## Sakuranetin

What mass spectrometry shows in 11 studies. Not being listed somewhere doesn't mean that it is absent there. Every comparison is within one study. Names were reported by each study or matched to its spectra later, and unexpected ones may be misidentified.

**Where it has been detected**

honey (Apis mellifera) | 2 studies
plant tissue (Amorpha fruticosa) | 1 study
plant tissue (Cheniella glauca) | 1 study
plant tissue (Erythrina variegata) | 1 study
plant extract (Euphorbiaceae) | 1 study
soy-based feed (Glycine max) | 1 study
flower (Lavandula angustifolia) | 1 study
whole plant (Leonurus japonicus) | 1 study
leaf (Mentha piperita) | 1 study
plant tissue (Morella rubra) | 1 study
feces (Mus musculus) | 1 study
cecum (Mus musculus with Escherichia coli) | 1 study
dried herb (Origanum vulgare) | 1 study
leaf (Oryza sativa) | 1 study
plant tissue (Prunus persica) | 1 study
plant tissue (Quercus aliena) | 1 study
feces (Rattus norvegicus) | 1 study
herb (Thymus vulgaris) | 1 study